# Rattus norvegicus Long-chain fatty acid transport protein 1 (Slc27a1)

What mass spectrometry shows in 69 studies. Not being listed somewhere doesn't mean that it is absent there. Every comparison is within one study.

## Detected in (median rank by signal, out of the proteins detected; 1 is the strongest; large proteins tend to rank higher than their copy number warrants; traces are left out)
cerebellar white matter	no. 380 of 4900 (1 study)
Sertoli cells	no. 410 of 4400 (1 study)
trigeminal ganglion	no. 470 of 4800 (1 study)
cerebellum molecular layer	no. 510 of 5100 (1 study)
neurointermediate lobe of pituitary	no. 710 of 7400 (2 studies, 620 to 790)
oligodendrocyte precursor cells	no. 520 of 3400 (1 study)
heart ventricle	no. 420 of 2100 (1 study)
spermatocytes	no. 610 of 4300 (1 study)
spermatids	no. 650 of 4200 (1 study)
medial prefrontal cortex	no. 790 of 4500 (1 study)
left ventricle	no. 940 of 5400 (1 study)
testis	no. 700 of 3000 (4 studies, 510 to 910)
medial amygdala	no. 900 of 4500 (1 study)
heart	no. 770 of 3200 (10 studies, middle half 680 to 800)
right ventricle	no. 1000 of 5300 (1 study)
hippocampus	no. 940 of 4600 (8 studies, middle half 800 to 1100)
heart left ventricle	no. 840 of 3300 (4 studies, 480 to 1200)
spinal cord	no. 1100 of 5500 (4 studies, 900 to 1300)
frontal cortex	no. 1200 of 5800 (2 studies, 840 to 1500)
neocortex	no. 980 of 3300 (1 study)
spinal dorsal horn	no. 730 of 1700 (1 study)
ependymal cells	no. 630 of 1100 (1 study)
brain	no. 1000 of 2800 (7 studies, 700 to 1300)
nucleus accumbens	no. 1500 of 5900 (2 studies, 980 to 2000)
lateral septum	no. 1300 of 3800 (1 study)
right atrium	no. 1800 of 5700 (1 study)
left atrium	no. 1900 of 5600 (1 study)
R28 cells	no. 1700 of 4200 (1 study)
cerebral cortex	no. 1700 of 3900 (1 study)
skeletal muscle	no. 1400 of 2600 (2 studies, 1000 to 1800)
prostate	no. 1800 of 3900 (1 study)
spleen	no. 1500 of 2600 (1 study)
NR8383 cells	no. 2200 of 6000 (1 study)
atrial cardiomyocytes	no. 2100 of 4400 (1 study)
kidney	no. 2800 of 7300 (3 studies, 1800 to 4700)
cortical neurons	no. 2300 of 4700 (1 study)
bone marrow mesenchymal stromal cells	no. 2900 of 7300 (1 study)
cardiomyocytes	no. 2600 of 5500 (1 study)
lung	no. 2800 of 5100 (3 studies, 1500 to 3100)
liver	no. 2500 of 3700 (7 studies, 1500 to 2800)
kidney tubules	no. 3300 of 5900 (1 study)
INS-1E cells	no. 4400 of 10000 (1 study)
cultured neuronal cells	no. 4300 of 6300 (1 study)

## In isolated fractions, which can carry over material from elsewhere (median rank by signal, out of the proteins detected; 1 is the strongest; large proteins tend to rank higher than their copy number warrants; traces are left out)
frontal cortex, synaptosomes	no. 540 of 6700 (1 study)
prefrontal cortex, synaptosomes	no. 450 of 1800 (1 study)
hippocampus, synaptosomes	no. 610 of 2100 (1 study)
hippocampus, synaptoneurosomes	no. 920 of 3800 (1 study)
L6 myoblasts, membranes	no. 1300 of 6200 (1 study)
INS-1E cells, membranes	no. 2300 of 9300 (1 study)

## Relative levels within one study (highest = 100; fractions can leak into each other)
left ventricle 100, right ventricle 85, right atrium 32, left atrium 29
testis 100, heart 96, brain 79, skeletal muscle 26, down to kidney 9
testis 100, skeletal muscle 28, lung 15, kidney 9
fractions of INS-1E cells: membranes 100, nucleus 45, whole 36

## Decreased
angiotumoroid (tumor cells plus microvascular fragments) vs microvascular fragment spheroid, in angiotumoroids of primary rat breast tumor cells co-cultured with adipose-derived microvascular fragments in low-attachment culture vs spheroids of rat adipose-derived microvascular fragments grown in low-attachment culture: 1.8x (n=4)

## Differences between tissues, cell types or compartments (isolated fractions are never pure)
membrane fraction vs total lysate, in Rattus norvegicus INS-1E cells: 2.3x higher (n=3)
left atrium vs left ventricle, in heart tissue of rats: 3.4x lower (n=3)
liver vs brain, in Rattus norvegicus: 5.7x lower (n=8, technical repeats)
right atrium vs right ventricle, in heart tissue of rats: 2.7x lower (n=3)
skeletal muscle vs heart, in Rattus norvegicus: 3.1x lower (n=8, technical repeats)
leg muscle vs kidney, in Rattus norvegicus: 3.2x higher (n=4)
testis vs liver, both fresh frozen, in Rattus norvegicus: 8.5x higher (n=4)
testis vs kidney, in Rattus norvegicus: 11x higher (n=4)